# flgF – Flagellar basal-body rod protein FlgF in Escherichia coli

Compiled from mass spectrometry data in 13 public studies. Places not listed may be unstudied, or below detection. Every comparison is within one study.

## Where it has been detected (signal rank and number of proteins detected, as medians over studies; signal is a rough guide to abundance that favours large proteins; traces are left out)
  cultured cells  rank 1100 of 1900 (7 studies, 360 to 1700)

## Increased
  Escherichia coli W3110 Δrha cells carrying a rhamnose-inducible expression vector, grown in LB; periplasmic hGH production (DsbA signal peptide) vs empty vector: 1.7× (n=3)
  Escherichia coli W3110 Δrha cells carrying a rhamnose-inducible expression vector, grown in LB; periplasmic hGH production (OmpA signal peptide) vs empty vector: 1.8× (n=3)
  Escherichia coli K-12 cells growing in LB; 90 min outgrowth vs stationary phase (0 min): 3.6× (n=2)
  Escherichia coli K-12 MG1655 cells grown in Gutnick minimal medium and nitrogen-starved for 24 h; hfq deletion vs wild type: 4.6× (n=3)

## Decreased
  Escherichia coli K-12 cultures grown in LB; carbon starvation (4 h in M9 salts without carbon) vs exponential growth in LB: 12× (n=2)
  Escherichia coli ATCC 25922 grown to early stationary phase in Mueller-Hinton broth; nitroxoline-resistant mutant M1 vs wild type: quantified only in wild type (n=4)
  Escherichia coli BLR(DE3) cells grown in Luria Bertani broth; stationary phase (22 h) vs exponential phase (3 h): 75× (n=5)
  Escherichia coli BW25113 cells grown in Mueller Hinton broth, stationary phase; tolC ybjP double deletion vs wild type, stationary phase: quantified only in WT stationary (n=3)

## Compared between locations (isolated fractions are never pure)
  Escherichia coli cultured cells; outer membrane vesicles vs parent whole bacteria: quantified only in OMVs (n=3)